# Homo sapiens CTSS (Cathepsin S) [P25774] (entries 1 to 234 of 469)

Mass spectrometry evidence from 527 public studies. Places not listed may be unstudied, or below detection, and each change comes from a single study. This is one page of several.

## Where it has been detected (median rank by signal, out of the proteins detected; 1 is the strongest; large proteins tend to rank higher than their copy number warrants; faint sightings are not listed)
- iPSC-derived microglia	rank 66 of 4800 (4 studies, 43 to 570)
- circulating osteoprogenitor cells	rank 72 of 2900 (1 study)
- monocyte-derived macrophages	rank 93 of 3400 (11 studies, middle half 64 to 310)
- microglia	rank 220 of 7200 (1 study)
- iPSC-derived macrophages	rank 180 of 4500 (4 studies, 50 to 410)
- intermediate monocytes	rank 170 of 4100 (1 study)
- mature monocyte-derived dendritic cells	rank 180 of 3800 (1 study)
- mature monocyte-derived dendritic cells (Homo sapiens with human herpesvirus 2)	rank 190 of 3800 (1 study)
- monocyte-derived mature dendritic cells (Homo sapiens with Human alphaherpesvirus 2)	rank 190 of 3900 (1 study)
- macrophages	rank 190 of 3600 (2 studies, 110 to 260)
- mature monocyte-derived dendritic cells (Homo sapiens with human herpesvirus 1)	rank 190 of 3800 (1 study)
- monocyte-derived mature dendritic cells	rank 200 of 3900 (1 study)
- monocyte-derived mature dendritic cells (Homo sapiens with Human alphaherpesvirus 1)	rank 210 of 3900 (1 study)
- monocytes (Homo sapiens with Zika virus)	rank 200 of 2800 (1 study)
- monocyte-derived dendritic cells	rank 190 of 2100 (1 study)
- blood neutrophils	rank 310 of 3500 (10 studies, middle half 270 to 350)
- neutrophils	rank 280 of 2900 (5 studies, 200 to 580)
- monocytes	rank 310 of 2900 (4 studies, 80 to 630)
- carotid atherosclerotic plaque	rank 400 of 4400 (1 study)
- THP-1 cells (Homo sapiens with Mycobacterium marinum)	rank 340 of 3100 (1 study)
- colon goblet cells	rank 520 of 6800 (1 study)
- vertebra bone marrow	rank 470 of 5400 (1 study)
- right atrial appendage	rank 410 of 3900 (1 study)
- femoral artery	rank 400 of 3600 (1 study)
- sputum	rank 270 of 1400 (4 studies, 140 to 970)
- dermal interstitial fluid	rank 280 of 1300 (1 study)
- pelvis	rank 600 of 5400 (1 study)
- pelvis bone marrow	rank 620 of 5500 (1 study)
- vertebra	rank 730 of 5700 (1 study)
- gingival crevicular fluid	rank 300 of 880 (1 study)
- bronchoalveolar lavage fluid (Homo sapiens with Severe acute respiratory syndrome coronavirus 2)	rank 280 of 720 (1 study)
- feces	rank 250 of 610 (1 study)
- tumor-associated macrophages	rank 700 of 4700 (2 studies, 280 to 1100)
- AML blasts	rank 780 of 5800 (2 studies, 640 to 930)
- low-density neutrophils	rank 610 of 3200 (1 study)
- RPMI-8226 cells	rank 760 of 4900 (3 studies, 570 to 1200)
- rectal cancer	rank 690 of 4000 (1 study)
- bronchoalveolar lavage fluid	rank 470 of 1800 (5 studies, 180 to 1500)
- tear fluid	rank 570 of 2700 (6 studies, 340 to 910)
- liver metastasis	rank 930 of 7000 (1 study)
- pancreatic ductal adenocarcinoma xenograft (Homo sapiens with Mus musculus)	rank 600 of 2800 (1 study)
- skull bone marrow	rank 750 of 4300 (1 study)
- skull	rank 740 of 4200 (2 studies, 620 to 860)
- peripheral blood mononuclear cells	rank 890 of 5900 (5 studies, 200 to 1600)
- gingival crevicular fluid (Homo sapiens with microbial community)	rank 570 of 2500 (1 study)
- AMO-1 cells	rank 840 of 5300 (1 study)
- peripheral blood leukemia cells	rank 880 of 5600 (3 studies, 830 to 1200)
- ocular surface	rank 480 of 1600 (1 study)
- colorectal adenoma	rank 880 of 5200 (2 studies, 680 to 1100)
- pancreatic stroma	rank 550 of 2000 (1 study)
- THP-1 macrophages	rank 700 of 3200 (11 studies, middle half 370 to 1000)
- breast milk	rank 270 of 460 (1 study)
- sonicate fluid	rank 540 of 1900 (2 studies, 230 to 840)
- bone marrow	rank 780 of 3800 (2 studies, 660 to 900)
- peripheral blood AML blasts	rank 950 of 5500 (1 study)
- ABC-1 cells	rank 770 of 3300 (1 study)
- THP-1 cells	rank 910 of 4600 (18 studies, middle half 570 to 1600)
- ascending colon	rank 640 of 2300 (1 study)
- colon	rank 910 of 4300 (8 studies, middle half 830 to 1200)
- tear fluid and conjunctival cells	rank 460 of 1100 (1 study)
- saliva	rank 390 of 770 (7 studies, 240 to 530)
- leukemic stem/progenitor cells	rank 1200 of 7800 (1 study)
- colon mucosa	rank 870 of 3700 (4 studies, 500 to 2100)
- T cells	rank 910 of 4000 (5 studies, 630 to 2200)
- surgical drain fluid	rank 590 of 1700 (1 study)
- outer annulus fibrosus	rank 560 of 1500 (1 study)
- mobilized peripheral blood CD34+ cells	rank 1300 of 8300 (1 study)
- CD8+ CAR-T cells	rank 1200 of 6400 (1 study)
- spleen	rank 840 of 3200 (1 study)
- adrenal gland	rank 1200 of 6300 (1 study)
- metastatic pancreatic ductal adenocarcinoma tumor	rank 1200 of 7000 (1 study)
- aqueous humor	rank 580 of 1500 (2 studies, 540 to 620)
- THP-1 cells (Homo sapiens with Semliki Forest virus)	rank 1100 of 4900 (1 study)
- H441 cells	rank 1300 of 7600 (3 studies, 1100 to 1600)
- nasal secretions	rank 570 of 1400 (1 study)
- intestine	rank 760 of 2400 (2 studies, 380 to 1100)
- ileum	rank 930 of 3500 (1 study)
- lung tumor	rank 1200 of 5700 (4 studies, 990 to 2200)
- HEL cells	rank 1200 of 5500 (1 study)
- bone marrow leukemic blasts	rank 740 of 2200 (1 study)
- CD8+ T cell clones	rank 860 of 2800 (1 study)
- bile	rank 730 of 2000 (2 studies, 550 to 900)
- nasal epithelium ALI culture	rank 1100 of 4300 (1 study)
- wound fluid	rank 450 of 750 (1 study)
- 3D bone model	rank 960 of 3300 (1 study)
- leukocytes	rank 490 of 880 (1 study)
- colorectal tumor	rank 1100 of 4000 (5 studies, 790 to 1900)
- B-ALL cells	rank 720 of 1800 (1 study)
- pancreatic tumor	rank 1200 of 5100 (4 studies, 810 to 2500)
- jejunal enterocytes	rank 1300 of 6200 (1 study)
- Burkitt lymphoma tumor	rank 1200 of 4900 (1 study)
- drain fluid	rank 670 of 1500 (1 study)
- CD4+CCR6+ T cells	rank 1200 of 5000 (1 study)
- CD34+ hematopoietic stem/progenitor cells	rank 1500 of 7000 (1 study)
- urinary bladder	rank 1200 of 4600 (1 study)
- Calu-3 cells	rank 1500 of 7400 (2 studies, 1000 to 2000)
- mesenchymal stem cells	rank 1500 of 6800 (1 study)
- PL-21 cells	rank 1400 of 5700 (1 study)
- CD4+ CAR-T cells	rank 1300 of 5100 (1 study)
- tonsil	rank 1300 of 5000 (1 study)
- mural thrombus	rank 770 of 1700 (1 study)
- oral squamous cell carcinoma	rank 1300 of 4600 (1 study)
- feces (microbial community with Homo sapiens)	rank 760 of 1600 (2 studies, 88 to 1400)
- olfactory mucosa	rank 1100 of 3300 (1 study)
- distal colon	rank 750 of 1600 (1 study)
- cerebrospinal fluid	rank 630 of 1100 (11 studies, middle half 430 to 680)
- acute myeloid leukemia cells	rank 1300 of 4300 (1 study)
- nasal epithelium ALI culture (Homo sapiens with Severe acute respiratory syndrome coronavirus 2)	rank 1300 of 4300 (1 study)
- NB4 cells	rank 1400 of 4900 (2 studies, 540 to 2200)
- proximal colon	rank 780 of 1600 (1 study)
- jejunal mucosa	rank 1600 of 6400 (1 study)
- Ramos cells	rank 1500 of 5500 (4 studies, 770 to 1700)
- Mono-Mac-6 cells	rank 1500 of 6000 (1 study)
- OCI-AML3 cells	rank 1300 of 4300 (3 studies, 1100 to 1700)
- chronic lymphocytic leukemia cells	rank 1300 of 3800 (3 studies, 850 to 1500)
- saliva (microbial community with Homo sapiens)	rank 690 of 1100 (1 study)
- activated CD4+ T cells	rank 1200 of 3400 (1 study)
- HMy2.C1R cells	rank 1800 of 7700 (1 study)
- peripheral blood leukocytes	rank 1300 of 4100 (1 study)
- lung adenocarcinoma cells	rank 1800 of 7100 (2 studies, 690 to 2800)
- skin-derived mast cells	rank 1400 of 4100 (1 study)
- naive B cells	rank 1200 of 3300 (2 studies, 1000 to 1400)
- U1 cells (Homo sapiens with Human immunodeficiency virus 1)	rank 1800 of 6400 (1 study)
- transplanted colon organoids	rank 1500 of 4700 (1 study)
- bronchial epithelial cells	rank 1400 of 3700 (1 study)
- induced regulatory T cells	rank 1300 of 3500 (1 study)
- liver spheroids	rank 1700 of 5900 (1 study)
- liver microtissues	rank 820 of 1300 (1 study)
- urine	rank 1000 of 2000 (5 studies, 710 to 1400)
- SK-N-SH cells (Homo sapiens with Severe acute respiratory syndrome coronavirus 2)	rank 1600 of 4600 (1 study)
- uterine fluid	rank 1100 of 2400 (1 study)
- PLB-985 cells	rank 1800 of 5900 (1 study)
- umbilical cord blood	rank 1100 of 2200 (1 study)
- MM6 cells	rank 1800 of 5900 (1 study)
- lung	rank 1400 of 3400 (7 studies, 840 to 2200)
- CD4+ T cells	rank 2100 of 7700 (2 studies, 1100 to 3200)
- lymph node perfusate	rank 930 of 1500 (1 study)
- tumor	rank 1900 of 6200 (1 study)
- SD-1 cells	rank 1800 of 5700 (1 study)
- kidney	rank 1300 of 3000 (6 studies, 550 to 2100)
- intestinal organoid monolayers (Homo sapiens with microbial community)	rank 2000 of 6300 (1 study)
- colon organoids	rank 2100 of 7400 (1 study)
- MM.1S cells	rank 1900 of 5600 (8 studies, middle half 1600 to 2500)
- MEG-01 cells	rank 2100 of 7300 (2 studies, 1800 to 2500)
- AML cells	rank 1900 of 5800 (4 studies, 550 to 3400)
- liver	rank 1800 of 4800 (17 studies, middle half 1500 to 2300)
- OCI-Ly1 cells	rank 2300 of 7900 (1 study)
- terminal ileum	rank 1000 of 1500 (1 study)
- EOL-1 cells	rank 2000 of 5900 (1 study)
- primary hepatocytes	rank 1900 of 5400 (2 studies)
- bone marrow plasma cells	rank 1900 of 4900 (2 studies, 940 to 2900)
- exocrine pancreas parenchyma	rank 1300 of 2500 (1 study)
- SIG-M5 cells	rank 2100 of 5800 (1 study)
- pancreatic tumor epithelium	rank 1500 of 3200 (1 study)
- dermal fibroblasts	rank 2100 of 5800 (5 studies, 1100 to 3900)
- Calu-3 cells (Homo sapiens with Severe acute respiratory syndrome coronavirus 2)	rank 2400 of 7400 (4 studies, 1000 to 5100)
- KG-1 cells	rank 2100 of 6000 (1 study)
- SEM cells	rank 2500 of 8100 (1 study)
- adipose tissue mast cells	rank 1500 of 3000 (1 study)
- carotid artery	rank 1300 of 2200 (1 study)
- melanoma tumor	rank 1400 of 2700 (1 study)
- lymphoma cell lines	rank 2700 of 9100 (1 study)
- CD34+ bone marrow cells	rank 1800 of 4100 (1 study)
- A549 cells (Homo sapiens with Influenza A virus)	rank 2600 of 8800 (2 studies, 1700 to 3600)
- OCI-AML5 cells	rank 2200 of 5900 (1 study)
- prostate cancer organoids	rank 2400 of 7100 (1 study)
- aortic valve	rank 1800 of 3800 (1 study)
- U937 cells	rank 2100 of 5400 (6 studies, 1800 to 2800)
- synovial membrane	rank 2400 of 7000 (1 study)
- head and neck squamous cell carcinoma tumor	rank 2700 of 9200 (1 study)
- MOLM-13 cells	rank 2500 of 7600 (2 studies, 1300 to 3700)
- kidney cortex	rank 2300 of 6200 (1 study)
- alveolar type 2 epithelial cells	rank 1500 of 2600 (1 study)
- skin mast cells	rank 1600 of 2900 (1 study)
- thyroid gland	rank 1900 of 4100 (2 studies, 1700 to 2100)
- memory T cells	rank 2200 of 5500 (1 study)
- appendix	rank 1300 of 2000 (1 study)
- pancreas	rank 2400 of 6200 (3 studies, 1800 to 3500)
- OCI-AML2 cells	rank 2200 of 5200 (2 studies, 2100 to 2300)
- RPTEC/TERT1 cells	rank 1700 of 3300 (2 studies, 1600 to 1800)
- metastatic tumor	rank 1400 of 2100 (1 study)
- breast tumor	rank 2100 of 4900 (3 studies, 1900 to 3200)
- glioblastoma cells	rank 2500 of 6700 (2 studies, 800 to 4200)
- melanoma	rank 2600 of 7300 (3 studies, 1400 to 3800)
- B cells	rank 1600 of 2900 (3 studies, 940 to 2800)
- MKN45 cells	rank 1500 of 2400 (1 study)
- thrombus	rank 1500 of 2300 (1 study)
- LP-1 cells	rank 2800 of 8100 (1 study)
- CD3+ T cells	rank 1700 of 3100 (1 study)
- infrarenal aorta	rank 1500 of 2300 (1 study)
- JeKo-1 cells	rank 2300 of 5500 (1 study)
- SF188 cells	rank 1700 of 2800 (1 study)
- breast	rank 2600 of 6600 (2 studies, 1900 to 3200)
- thyroid	rank 1500 of 2200 (1 study)
- ovarian tumor	rank 2700 of 7300 (3 studies, 1700 to 3100)
- low-grade serous ovarian carcinoma cell lines	rank 2400 of 5500 (1 study)
- tumor interstitial fluid	rank 1500 of 2200 (1 study)
- meninges	rank 1800 of 3100 (1 study)
- Capan-2 cells	rank 2200 of 4900 (1 study)
- SET-2 cells	rank 2500 of 5900 (1 study)
- MV4-11 cells	rank 2600 of 6300 (6 studies, 1600 to 4700)
- HEL92.1.7 cells	rank 2500 of 5800 (1 study)
- lymphoblastoid cells	rank 2000 of 3600 (2 studies, 1700 to 2200)
- SU.86.86 cells	rank 2900 of 7900 (1 study)
- colon submucosa/wall	rank 1800 of 3000 (1 study)
- ME-1 cells	rank 2500 of 5800 (1 study)
- SKM-1 cells	rank 2600 of 6000 (1 study)
- hepatocyte spheroids	rank 1900 of 3400 (2 studies, 1900 to 2000)
- KBM-7 cells	rank 2900 of 7500 (1 study)
- GAMG cells	rank 2700 of 6600 (1 study)
- regulatory T cells	rank 1900 of 3100 (1 study)
- ML-2 cells	rank 2600 of 5800 (1 study)
- MUTZ-3 cells	rank 2200 of 4200 (1 study)
- coronary artery smooth muscle cells	rank 2000 of 3400 (1 study)
- skin	rank 2300 of 4700 (5 studies, 1400 to 3300)
- RS4;11 cells	rank 2600 of 5800 (1 study)
- AsPC-1 cells	rank 1700 of 2500 (1 study)
- choroid plexus organoids	rank 2800 of 6300 (1 study)
- CD8+ T cells	rank 1800 of 2600 (3 studies, 960 to 1900)
- NCI-H660 cells	rank 3400 of 9500 (1 study)
- esophagus	rank 2700 of 5900 (2 studies, 1300 to 4100)
- blood outgrowth endothelial cells	rank 3300 of 8300 (1 study)
- U-87 MG cells	rank 3200 of 7900 (2 studies, 3000 to 3500)
- conventional CD4+ T cells	rank 2000 of 3000 (1 study)
- thymus	rank 2000 of 3100 (1 study)
- hepatocytes	rank 2500 of 4600 (4 studies, 2200 to 2700)
- MD55A3 cells	rank 3200 of 7700 (1 study)
- HL-60 cells	rank 2800 of 5500 (4 studies, 680 to 4100)
- medulloblastoma	rank 3400 of 8200 (1 study)
- craniopharyngioma	rank 2700 of 5300 (1 study)
- TEX cells	rank 3100 of 6800 (1 study)
- pleura	rank 2800 of 5500 (1 study)
- brain	rank 3000 of 6300 (1 study)
- medulloblastoma tumor	rank 3400 of 8300 (1 study)